Fecal short-chain fatty acids in Pla2g10 knockout female mice on high-fat versus low-fat diet

Female mice lacking Pla2g10, which encodes secreted phospholipase A2 group X, were fed a high-fat or a low-fat diet for 24 weeks, and their feces were analysed for short-chain fatty acids by derivatization and targeted LC-MS/MS. The enzyme is abundant in colonic epithelial cells and releases fatty acids such as omega-3 polyunsaturated fatty acids from membrane phospholipids, which can shape the gut microbiota. Acetate, propionate and butyrate are produced mainly by bacterial fermentation in the colon.

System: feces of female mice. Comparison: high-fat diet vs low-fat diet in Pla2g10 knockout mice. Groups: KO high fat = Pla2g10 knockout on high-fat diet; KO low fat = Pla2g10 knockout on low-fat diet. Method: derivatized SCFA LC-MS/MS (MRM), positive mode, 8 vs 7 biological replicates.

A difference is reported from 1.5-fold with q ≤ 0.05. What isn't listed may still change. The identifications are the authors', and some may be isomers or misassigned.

Of 3 compounds tested, none was higher and 2 lower in “KO high fat” than in “KO low fat”.

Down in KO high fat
Propionic acid: 3.3x
Butyric acid: 3.1x

Propionate and butyrate are both about threefold lower in feces on the high-fat diet. Because purified high-fat and low-fat diets usually also differ in carbohydrate and fibre, the difference reflects the whole diet and not fat alone.